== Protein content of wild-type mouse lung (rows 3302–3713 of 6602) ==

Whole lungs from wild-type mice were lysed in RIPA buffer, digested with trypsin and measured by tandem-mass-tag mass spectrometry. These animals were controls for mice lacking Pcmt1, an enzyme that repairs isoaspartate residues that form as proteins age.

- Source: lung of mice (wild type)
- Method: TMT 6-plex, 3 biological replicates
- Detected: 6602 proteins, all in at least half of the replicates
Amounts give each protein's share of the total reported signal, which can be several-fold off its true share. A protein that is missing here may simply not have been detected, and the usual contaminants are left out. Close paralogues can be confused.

Rank	Gene name	Description	Abundance (ppm)
3302	Cdh13	Cadherin-13	33
3303	Rtf1	RNA polymerase-associated protein RTF1 homolog	33
3304	Dusp23	Dual specificity protein phosphatase 23	33
3305	Cd82	CD82 antigen	33
3306	Sltm	SAFB-like transcription modulator	33
3307	Rabggtb	Geranylgeranyl transferase type-2 subunit beta	32
3308	Bud23	18S rRNA (guanine-N(7))-methyltransferase	32
3309	Macroh2a2	Core histone macro-H2A.2	32
3310	Tdrd3	Tudor domain-containing protein 3	32
3311	Ifit2	Interferon-induced protein with tetratricopeptide repeats 2	32
3312	Dpysl5	Dihydropyrimidinase-related protein 5	32
3313	Muc1	Mucin-1	32
3314	Coa7	Cytochrome c oxidase assembly factor 7	32
3315	Mgst3	Glutathione S-transferase 3, mitochondrial	32
3316	Sra1	Steroid receptor RNA activator 1	32
3317	Commd4	COMM domain-containing protein 4	32
3318	Recql	ATP-dependent DNA helicase Q1	32
3319	Rpap3	RNA polymerase II-associated protein 3	32
3320	Klhl22	Kelch-like protein 22	32
3321	Scyl1	N-terminal kinase-like protein	32
3322	Cuta	Protein CutA	32
3323	Fam162a	Protein FAM162A	32
3324	Pten	Phosphatidylinositol 3,4,5-trisphosphate 3-phosphatase and dual-specificity protein phosphatase PTEN	32
3325	Ndufs6	NADH dehydrogenase [ubiquinone] iron-sulfur protein 6, mitochondrial	32
3326	Uck1	Uridine-cytidine kinase 1	32
3327	Rasgrp2	RAS guanyl-releasing protein 2	32
3328	Mrps5	Small ribosomal subunit protein uS5m	32
3329	Ube2g1	Ubiquitin-conjugating enzyme E2 G1	32
3330	Nudt16l1	Tudor-interacting repair regulator protein	32
3331	Ddx18	ATP-dependent RNA helicase DDX18	32
3332	Rhbdf2	Inactive rhomboid protein 2	32
3333	Nosip	Nitric oxide synthase-interacting protein	32
3334	Prkdc	DNA-dependent protein kinase catalytic subunit	32
3335	Smagp	Small cell adhesion glycoprotein	32
3336	Arl3	ADP-ribosylation factor-like protein 3	32
3337	Tubgcp2	Gamma-tubulin complex component 2	32
3338	Thyn1	Thymocyte nuclear protein 1	32
3339	Abcf3	ATP-binding cassette sub-family F member 3	32
3340	Slc1a5	Neutral amino acid transporter B(0)	32
3341	Ptprb	Receptor-type tyrosine-protein phosphatase beta	31
3342	Serpina1b	Alpha-1-antitrypsin 1-2	31
3343	Mrps34	Small ribosomal subunit protein mS34	31
3344	Pacsin3	Protein kinase C and casein kinase II substrate protein 3	31
3345	Znf598	E3 ubiquitin-protein ligase ZNF598	31
3346	Plekhf2	Pleckstrin homology domain-containing family F member 2	31
3347	Rc3h1	Roquin-1	31
3348	Tmem100	Transmembrane protein 100	31
3349	Htatip2	Protein HTATIP2	31
3350	Mta1	Metastasis-associated protein MTA1	31
3351	Sel1l	Protein sel-1 homolog 1	31
3352	Lrrc8e	Volume-regulated anion channel subunit LRRC8E	31
3353	Hk1	Hexokinase-1	31
3354	Ubxn4	UBX domain-containing protein 4	31
3355	Mast4	Microtubule-associated serine/threonine-protein kinase 4	31
3356	Ociad2	OCIA domain-containing protein 2	31
3357	Bad	Bcl2-associated agonist of cell death	31
3358	Pafah2	Platelet-activating factor acetylhydrolase 2, cytoplasmic	31
3359	Rbm5	RNA-binding protein 5	31
3360	Arvcf	Splicing regulator ARVCF	31
3361	Arsb	Arylsulfatase B	31
3362	Cdk2	Cyclin-dependent kinase 2	31
3363	Sumo1	Small ubiquitin-related modifier 1	31
3364	Shc1	SHC-transforming protein 1	31
3365	Strip1	Striatin-interacting protein 1	31
3366	Pitpnm2	Membrane-associated phosphatidylinositol transfer protein 2	31
3367	Reep1	Receptor expression-enhancing protein 1	31
3368	Ythdf1	YTH domain-containing family protein 1	31
3369	Chid1	Chitinase domain-containing protein 1	31
3370	Spag7	Sperm-associated antigen 7	31
3371	Myo10	Unconventional myosin-X	31
3372	Ambp	Protein AMBP	31
3373	Dido1	Death-inducer obliterator 1	31
3374	Pdpr	Pyruvate dehydrogenase phosphatase regulatory subunit, mitochondrial	31
3375	Ybx1	Y-box-binding protein 1	31
3376	Cnnm3	Metal transporter CNNM3	31
3377	Pcbd1	Pterin-4-alpha-carbinolamine dehydratase	31
3378	Ccdc91	Coiled-coil domain-containing protein 91	31
3379	Cdk14	Cyclin-dependent kinase 14	30
3380	Nckap1l	Nck-associated protein 1-like	30
3381	Bod1l	Biorientation of chromosomes in cell division protein 1-like 1	30
3382	Fundc1	FUN14 domain-containing protein 1	30
3383	Hgsnat	Heparan-alpha-glucosaminide N-acetyltransferase	30
3384	Ndst1	Bifunctional heparan sulfate N-deacetylase/N-sulfotransferase 1	30
3385	Cpsf3	Cleavage and polyadenylation specificity factor subunit 3	30
3386	Tekt4	Tektin-4	30
3387	Rilpl1	RILP-like protein 1	30
3388	Bud31	Protein BUD31 homolog	30
3389	Ube2v1	Ubiquitin-conjugating enzyme E2 variant 1	30
3390	B4galnt1	Beta-1,4 N-acetylgalactosaminyltransferase 1	30
3391	Pbx1	Pre-B-cell leukemia transcription factor 1	30
3392	Exog	Nuclease EXOG, mitochondrial	30
3393	Ubqln1	Ubiquilin-1	30
3394	Gaa	Lysosomal alpha-glucosidase	30
3395	Stx6	Syntaxin-6	30
3396	Ces2c	Acylcarnitine hydrolase	30
3397	Ly6c1	Lymphocyte antigen 6C1	30
3398	Minpp1	Multiple inositol polyphosphate phosphatase 1	30
3399	Wdsub1	WD repeat, SAM and U-box domain-containing protein 1	30
3400	Fut11	GDP-fucose protein O-fucosyltransferase 4	30
3401	Stx16	Syntaxin-16	30
3402	Tmed1	Transmembrane emp24 domain-containing protein 1	30
3403	Atg4b	Cysteine protease ATG4B	30
3404	Tsr2	Pre-rRNA-processing protein TSR2 homolog	30
3405	Afm	Afamin	30
3406	Ubp1	Upstream-binding protein 1	30
3407	Adnp	Activity-dependent neuroprotector homeobox protein	30
3408	Loxl1	Lysyl oxidase homolog 1	30
3409	Commd7	COMM domain-containing protein 7	30
3410	Rab13	Ras-related protein Rab-13	30
3411	H2-Q7	H-2 class I histocompatibility antigen, Q7 alpha chain	30
3412	Rpp30	Ribonuclease P protein subunit p30	30
3413	Ilvbl	2-hydroxyacyl-CoA lyase 2	30
3414	Ints4	Integrator complex subunit 4	30
3415	Ephb4	Ephrin type-B receptor 4	30
3416	Tpmt	Thiopurine S-methyltransferase	30
3417	Ppp1r10	Serine/threonine-protein phosphatase 1 regulatory subunit 10	30
3418	Chd2	Chromodomain-helicase-DNA-binding protein 2	29
3419	Tomm22	Mitochondrial import receptor subunit TOM22 homolog	29
3420	Kif3b	Kinesin-like protein KIF3B	29
3421	Bcl2l1	Bcl-2-like protein 1	29
3422	Kdr	Vascular endothelial growth factor receptor 2	29
3423	Nufip2	FMR1-interacting protein NUFIP2	29
3424	Eny2	Transcription and mRNA export factor ENY2	29
3425	Erg	Transcriptional regulator ERG	29
3426	Mtmr4	Phosphatidylinositol-3,5-bisphosphate 3-phosphatase MTMR4	29
3427	Map3k1	Mitogen-activated protein kinase kinase kinase 1	29
3428	Sipa1l3	Signal-induced proliferation-associated 1-like protein 3	29
3429	Polr2e	DNA-directed RNA polymerases I, II, and III subunit RPABC1	29
3430	Spryd7	SPRY domain-containing protein 7	29
3431	Qrich1	Transcriptional regulator QRICH1	29
3432	Crtap	Cartilage-associated protein	29
3433	Hint3	Adenosine 5'-monophosphoramidase HINT3	29
3434	Gcat	2-amino-3-ketobutyrate coenzyme A ligase, mitochondrial	29
3435	P06330	Ig heavy chain V region AC38 205.12	29
3436	Afap1l2	Actin filament-associated protein 1-like 2	29
3437	Med22	Mediator of RNA polymerase II transcription subunit 22	29
3438	Fundc2	FUN14 domain-containing protein 2	29
3439	Nsdhl	Sterol-4-alpha-carboxylate 3-dehydrogenase, decarboxylating	29
3440	Adissp	Adipose-secreted signaling protein	29
3441	Ubfd1	Ubiquitin domain-containing protein UBFD1	29
3442	Gramd4	GRAM domain-containing protein 4	29
3443	Spock2	Testican-2	29
3444	Ndufaf4	NADH dehydrogenase [ubiquinone] 1 alpha subcomplex assembly factor 4	29
3445	Ldb3	LIM domain-binding protein 3	29
3446	Tbk1	Serine/threonine-protein kinase TBK1	29
3447	Reep5	Receptor expression-enhancing protein 5	29
3448	Piezo1	Piezo-type mechanosensitive ion channel component 1	29
3449	Nrbp1	Nuclear receptor-binding protein	29
3450	Dguok	Deoxyguanosine kinase, mitochondrial	29
3451	Cd151	CD151 antigen	29
3452	Trim21	E3 ubiquitin-protein ligase TRIM21	29
3453	Ipo4	Importin-4	29
3454	Nfia	Nuclear factor 1 A-type	29
3455	Unc119b	Protein unc-119 homolog B	29
3456	Larp7	La-related protein 7	29
3457	Ubxn7	UBX domain-containing protein 7	29
3458	Tulp3	Tubby-related protein 3	29
3459	Cd81	CD81 antigen	29
3460	Abcb10	ATP-binding cassette sub-family B member 10, mitochondrial	29
3461	Tbc1d23	TBC1 domain family member 23	29
3462	Map3k11	Mitogen-activated protein kinase kinase kinase 11	29
3463	Arhgef15	Rho guanine nucleotide exchange factor 15	29
3464	Sorbs1	Sorbin and SH3 domain-containing protein 1	29
3465	Ehbp1l1	EH domain-binding protein 1-like protein 1	28
3466	Ndrg1	Protein NDRG1	28
3467	Efemp2	EGF-containing fibulin-like extracellular matrix protein 2	28
3468	Tdrd7	Tudor domain-containing protein 7	28
3469	Sdf2l1	Stromal cell-derived factor 2-like protein 1	28
3470	Anxa8	Annexin A8	28
3471	Wipf2	WAS/WASL-interacting protein family member 2	28
3472	Srd5a3	Polyprenal reductase	28
3473	Pam16	Mitochondrial import inner membrane translocase subunit TIM16	28
3474	Scrn2	Secernin-2	28
3475	Tusc3	Dolichyl-diphosphooligosaccharide--protein glycosyltransferase subunit TUSC3	28
3476	Nup188	Nucleoporin NUP188	28
3477	Kctd10	BTB/POZ domain-containing adapter for CUL3-mediated RhoA degradation protein 3	28
3478	Lclat1	Lysocardiolipin acyltransferase 1	28
3479	Gpx8	Probable glutathione peroxidase 8	28
3480	Ubr7	Putative E3 ubiquitin-protein ligase UBR7	28
3481	Scaf8	SR-related and CTD-associated factor 8	28
3482	Cryzl2	Quinone oxidoreductase-like protein 2	28
3483	Rac2	Ras-related C3 botulinum toxin substrate 2	28
3484	Ctdsp1	Carboxy-terminal domain RNA polymerase II polypeptide A small phosphatase 1	28
3485	Bcl10	B-cell lymphoma/leukemia 10	28
3486	H2-K1	H-2 class I histocompatibility antigen, K-B alpha chain	28
3487	Cutc	Copper homeostasis protein cutC homolog	28
3488	Gba1	Lysosomal acid glucosylceramidase	28
3489	Mlst8	Target of rapamycin complex subunit LST8	28
3490	Setd1b	Histone-lysine N-methyltransferase SETD1B	28
3491	Stab1	Stabilin-1	28
3492	Lcp2	Lymphocyte cytosolic protein 2	28
3493	Maea	E3 ubiquitin-protein transferase MAEA	28
3494	Tmem167a	Protein kish-A	28
3495	Mrpl19	Large ribosomal subunit protein bL19m	28
3496	Hccs	Holocytochrome c-type synthase	28
3497	Taco1	Translational activator of cytochrome c oxidase 1	28
3498	Larp4	La-related protein 4	28
3499	Ralgapa2	Ral GTPase-activating protein subunit alpha-2	28
3500	Gabarapl2	Gamma-aminobutyric acid receptor-associated protein-like 2	28
3501	Rtn3	Reticulon-3	28
3502	Aacs	Acetoacetyl-CoA synthetase	28
3503	Atp2c1	Calcium-transporting ATPase type 2C member 1	28
3504	Rmnd5a	E3 ubiquitin-protein ligase RMND5A	28
3505	Dgkz	Diacylglycerol kinase zeta	28
3506	Mtfr1l	Mitochondrial fission regulator 1-like	28
3507	Scamp3	Secretory carrier-associated membrane protein 3	28
3508	Ppp1r8	Nuclear inhibitor of protein phosphatase 1	28
3509	Gnpnat1	Glucosamine 6-phosphate N-acetyltransferase	28
3510	Pacs2	Phosphofurin acidic cluster sorting protein 2	28
3511	Tspan15	Tetraspanin-15	28
3512	Txndc9	Thioredoxin domain-containing protein 9	28
3513	Rabgef1	Rab5 GDP/GTP exchange factor	28
3514	Stambpl1	AMSH-like protease	27
3515	Rbm42	RNA-binding protein 42	27
3516	Slc12a7	Solute carrier family 12 member 7	27
3517	Tspo	Translocator protein	27
3518	Ldlr	Low-density lipoprotein receptor	27
3519	Atp6v1c2	V-type proton ATPase subunit C 2	27
3520	Parn	Poly(A)-specific ribonuclease PARN	27
3521	Radil	Ras-associating and dilute domain-containing protein	27
3522	Srp14	Signal recognition particle 14 kDa protein	27
3523	Leo1	RNA polymerase-associated protein LEO1	27
3524	Mfsd10	Major facilitator superfamily domain-containing protein 10	27
3525	Bcar1	Breast cancer anti-estrogen resistance protein 1	27
3526	Ecm1	Extracellular matrix protein 1	27
3527	Arhgef17	Rho guanine nucleotide exchange factor 17	27
3528	Q9CYI0	Protein Njmu-R1	27
3529	Mrps27	Small ribosomal subunit protein mS27	27
3530	Dtx3l	E3 ubiquitin-protein ligase DTX3L	27
3531	Selenop	Selenoprotein P	27
3532	Cd48	CD48 antigen	27
3533	Nemf	Ribosome quality control complex subunit NEMF	27
3534	Erlin1	Erlin-1	27
3535	Aamdc	Mth938 domain-containing protein	27
3536	Scamp2	Secretory carrier-associated membrane protein 2	27
3537	Rab11fip1	Rab11 family-interacting protein 1	27
3538	Rassf8	Ras association domain-containing protein 8	27
3539	Rell1	RELT-like protein 1	27
3540	Gorasp1	Golgi reassembly-stacking protein 1	27
3541	Tvp23b	Golgi apparatus membrane protein TVP23 homolog B	27
3542	Ccny	Cyclin-Y	27
3543	Cwc15	Spliceosome-associated protein CWC15 homolog	27
3544	Rbm4	RNA-binding protein 4	27
3545	S1pr1	Sphingosine 1-phosphate receptor 1	27
3546	Wdr33	pre-mRNA 3' end processing protein WDR33	27
3547	Arid1b	AT-rich interactive domain-containing protein 1B	27
3548	Mbd3	Methyl-CpG-binding domain protein 3	27
3549	Babam1	BRISC and BRCA1-A complex member 1	27
3550	Renbp	N-acylglucosamine 2-epimerase	27
3551	Arhgap44	Rho GTPase-activating protein 44	27
3552	Dcakd	Dephospho-CoA kinase domain-containing protein	27
3553	Elp4	Elongator complex protein 4	27
3554	Ldlrap1	Low density lipoprotein receptor adapter protein 1	27
3555	Lhpp	Phospholysine phosphohistidine inorganic pyrophosphate phosphatase	27
3556	Pcbp3	Poly(rC)-binding protein 3	27
3557	Alyref	THO complex subunit 4	27
3558	Timm8b	Mitochondrial import inner membrane translocase subunit Tim8 B	26
3559	Zfyve21	Zinc finger FYVE domain-containing protein 21	26
3560	Ppp3cb	Serine/threonine-protein phosphatase 2B catalytic subunit beta isoform	26
3561	Myl11	Myosin regulatory light chain 11	26
3562	Dlc1	Rho GTPase-activating protein 7	26
3563	Vps8	Vacuolar protein sorting-associated protein 8 homolog	26
3564	Chmp6	Charged multivesicular body protein 6	26
3565	Mmab	Corrinoid adenosyltransferase MMAB	26
3566	Abracl	Costars family protein ABRACL	26
3567	Atg5	Autophagy protein 5	26
3568	Znf22	Zinc finger protein 22	26
3569	Slc44a3	Choline transporter-like protein 3	26
3570	Stard3	StAR-related lipid transfer protein 3	26
3571	Edf1	Endothelial differentiation-related factor 1	26
3572	Arl2	ADP-ribosylation factor-like protein 2	26
3573	Snrpb2	U2 small nuclear ribonucleoprotein B''	26
3574	Atxn2	Ataxin-2	26
3575	Phf6	PHD finger protein 6	26
3576	Rbbp6	E3 ubiquitin-protein ligase RBBP6	26
3577	Suox	Sulfite oxidase, mitochondrial	26
3578	Rab22a	Ras-related protein Rab-22A	26
3579	Arhgef40	Rho guanine nucleotide exchange factor 40	26
3580	Tbcc	Tubulin-specific chaperone C	26
3581	Mab21l4	Protein mab-21-like 4	26
3582	Mndal	Myeloid cell nuclear differentiation antigen-like protein	26
3583	Fam136a	Protein FAM136A	26
3584	Tbx2	T-box transcription factor TBX2	26
3585	Sgce	Epsilon-sarcoglycan	26
3586	Armc1	Armadillo repeat-containing protein 1	26
3587	Nup85	Nuclear pore complex protein Nup85	26
3588	Erlec1	Endoplasmic reticulum lectin 1	26
3589	Oxsm	3-oxoacyl-[acyl-carrier-protein] synthase, mitochondrial	26
3590	Stx11	Syntaxin-11	26
3591	Maip1	m-AAA protease-interacting protein 1, mitochondrial	26
3592	Fndc3a	Fibronectin type-III domain-containing protein 3A	26
3593	Thoc5	THO complex subunit 5 homolog	26
3594	Ltn1	E3 ubiquitin-protein ligase listerin	26
3595	Cwc22	Pre-mRNA-splicing factor CWC22 homolog	26
3596	Rsph9	Radial spoke head protein 9 homolog	26
3597	Eif2ak2	Interferon-induced, double-stranded RNA-activated protein kinase	26
3598	Pi4kb	Phosphatidylinositol 4-kinase beta	26
3599	Gosr1	Golgi SNAP receptor complex member 1	26
3600	Prkab1	5'-AMP-activated protein kinase subunit beta-1	26
3601	Gas7	Growth arrest-specific protein 7	26
3602	Papola	Poly(A) polymerase alpha	26
3603	Mvb12a	Multivesicular body subunit 12A	26
3604	Rngtt	mRNA-capping enzyme	26
3605	Gnb4	Guanine nucleotide-binding protein subunit beta-4	26
3606	Atxn3	Ataxin-3	26
3607	Basp1	Brain acid soluble protein 1	26
3608	Bloc1s1	Biogenesis of lysosome-related organelles complex 1 subunit 1	26
3609	Mrpl16	Large ribosomal subunit protein uL16m	26
3610	Aspn	Asporin	26
3611	Hopx	Homeodomain-only protein	26
3612	Sowahc	Ankyrin repeat domain-containing protein SOWAHC	26
3613	Rbm28	RNA-binding protein 28	26
3614	Aspa	Aspartoacylase	26
3615	Gatad2b	Transcriptional repressor p66-beta	26
3616	Smad1	Mothers against decapentaplegic homolog 1	25
3617	Rfx1	MHC class II regulatory factor RFX1	25
3618	Cdc16	Cell division cycle protein 16 homolog	25
3619	Tmem201	Transmembrane protein 201	25
3620	Dnajc2	DnaJ homolog subfamily C member 2	25
3621	Prkce	Protein kinase C epsilon type	25
3622	Iscu	Iron-sulfur cluster assembly enzyme ISCU	25
3623	Wdr77	Methylosome protein WDR77	25
3624	Eipr1	EARP and GARP complex-interacting protein 1	25
3625	Dab2	Disabled homolog 2	25
3626	Fgr	Tyrosine-protein kinase Fgr	25
3627	Rab8b	Ras-related protein Rab-8B	25
3628	Arxes2	Adipocyte-related X-chromosome expressed sequence 2	25
3629	Rtn2	Reticulon-2	25
3630	Edem3	ER degradation-enhancing alpha-mannosidase-like protein 3	25
3631	Mug1	Murinoglobulin-1	25
3632	Tiam1	Rho guanine nucleotide exchange factor TIAM1	25
3633	Stat5b	Signal transducer and activator of transcription 5B	25
3634	Ppil3	Peptidyl-prolyl cis-trans isomerase-like 3	25
3635	Mtm1	Myotubularin	25
3636	Fam32a	Protein FAM32A	25
3637	Fn3krp	Ketosamine-3-kinase	25
3638	Slc43a3	Equilibrative nucleobase transporter 1	25
3639	Hat1	Histone acetyltransferase type B catalytic subunit	25
3640	Cyth1	Cytohesin-1	25
3641	Mfn1	Mitofusin-1	25
3642	Lamc2	Laminin subunit gamma-2	25
3643	Casp1	Caspase-1	25
3644	H2-T3	H-2 class I histocompatibility antigen, TLA(B) alpha chain	25
3645	Frg1	Protein FRG1	25
3646	Snap47	Synaptosomal-associated protein 47	25
3647	Plekha1	Pleckstrin homology domain-containing family A member 1	25
3648	Mink1	Misshapen-like kinase 1	25
3649	Fam234a	Protein FAM234A	25
3650	Wdr6	tRNA (34-2'-O)-methyltransferase regulator WDR6	25
3651	Msh2	DNA mismatch repair protein Msh2	25
3652	Kct2	Keratinocyte-associated transmembrane protein 2	25
3653	Myl3	Myosin light chain 3	25
3654	Kpna1	Importin subunit alpha-5	25
3655	Arhgap26	Rho GTPase-activating protein 26	24
3656	Apoa2	Apolipoprotein A-II	24
3657	Arb2a	Cotranscriptional regulator ARB2A	24
3658	Commd6	COMM domain-containing protein 6	24
3659	Commd10	COMM domain-containing protein 10	24
3660	Ear2	Eosinophil cationic protein 2	24
3661	Ncor2	Nuclear receptor corepressor 2	24
3662	Lifr	Leukemia inhibitory factor receptor	24
3663	Fam210b	Protein FAM210B, mitochondrial	24
3664	Oas1a	2'-5'-oligoadenylate synthase 1A	24
3665	Znf326	DBIRD complex subunit ZNF326	24
3666	Bst1	ADP-ribosyl cyclase/cyclic ADP-ribose hydrolase 2	24
3667	Atp6v1f	V-type proton ATPase subunit F	24
3668	Rasgrf2	Ras-specific guanine nucleotide-releasing factor 2	24
3669	Serpina3n	Serine protease inhibitor A3N	24
3670	Cyp39a1	24-hydroxycholesterol 7-alpha-hydroxylase	24
3671	Gstm7	Glutathione S-transferase Mu 7	24
3672	Lmf1	Lipase maturation factor 1	24
3673	Gipc1	PDZ domain-containing protein GIPC1	24
3674	Robo4	Roundabout homolog 4	24
3675	Gigyf2	GRB10-interacting GYF protein 2	24
3676	Bcap29	B-cell receptor-associated protein 29	24
3677	Pik3cb	Phosphatidylinositol 4,5-bisphosphate 3-kinase catalytic subunit beta isoform	24
3678	Pctp	Phosphatidylcholine transfer protein	24
3679	Ager	Advanced glycosylation end product-specific receptor	24
3680	Ncf4	Neutrophil cytosol factor 4	24
3681	Nsd2	Histone-lysine N-methyltransferase NSD2	24
3682	Timm23	Mitochondrial import inner membrane translocase subunit Tim23	24
3683	Stag1	Cohesin subunit SA-1	24
3684	Ntn1	Netrin-1	24
3685	Septin5	Septin-5	24
3686	Mtco1	Cytochrome c oxidase subunit 1	24
3687	Arhgef10	Rho guanine nucleotide exchange factor 10	24
3688	Fcer1g	High affinity immunoglobulin epsilon receptor subunit gamma	24
3689	Tmem168	Transmembrane protein 168	24
3690	Crybg3	Beta/gamma crystallin domain-containing protein 3	24
3691	Tnc	Tenascin	24
3692	Tgfbr2	TGF-beta receptor type-2	24
3693	Champ1	Chromosome alignment-maintaining phosphoprotein 1	24
3694	Plat	Tissue-type plasminogen activator	24
3695	Spin1	Spindlin-1	24
3696	Otud6b	Deubiquitinase OTUD6B	24
3697	Snx14	Sorting nexin-14	24
3698	Abca1	Phospholipid-transporting ATPase ABCA1	24
3699	Ryr2	Ryanodine receptor 2	23
3700	Nt5c3b	7-methylguanosine phosphate-specific 5'-nucleotidase	23
3701	Pgghg	Protein-glucosylgalactosylhydroxylysine glucosidase	23
3702	Ssu72	RNA polymerase II subunit A C-terminal domain phosphatase SSU72	23
3703	Rab28	Ras-related protein Rab-28	23
3704	Rictor	Rapamycin-insensitive companion of mTOR	23
3705	Cfap418	Cilia- and flagella-associated protein 418	23
3706	H2-DMb1	Class II histocompatibility antigen, M beta 1 chain	23
3707	Xrn1	5'-3' exoribonuclease 1	23
3708	Ctif	CBP80/20-dependent translation initiation factor	23
3709	Bmi1	Polycomb complex protein BMI-1	23
3710	Ctss	Cathepsin S	23
3711	Ccdc12	Coiled-coil domain-containing protein 12	23
3712	Ift22	Intraflagellar transport protein 22 homolog	23
3713	Mrpl28	Large ribosomal subunit protein bL28m	23